Title: Cyclopropane-fatty-acyl-phospholipid synthase 1 (MSMEG_1350), Mycolicibacterium smegmatis

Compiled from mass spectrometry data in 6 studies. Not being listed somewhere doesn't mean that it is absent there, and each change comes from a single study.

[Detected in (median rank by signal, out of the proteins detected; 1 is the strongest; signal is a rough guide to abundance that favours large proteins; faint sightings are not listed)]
cultured cells [rank 1000 of 3600 (5 studies, 280 to 1800)]

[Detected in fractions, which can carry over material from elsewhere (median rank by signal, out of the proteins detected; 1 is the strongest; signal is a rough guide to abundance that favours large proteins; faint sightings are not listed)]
cultured cells, soluble fraction [rank 200 of 1600 (1 study)]

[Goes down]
Mycolicibacterium smegmatis MC2 155 cultures grown in 7H9 medium; heat shock 45 °C for 3 h vs 37 °C, wild type: 5.8-fold (n=3)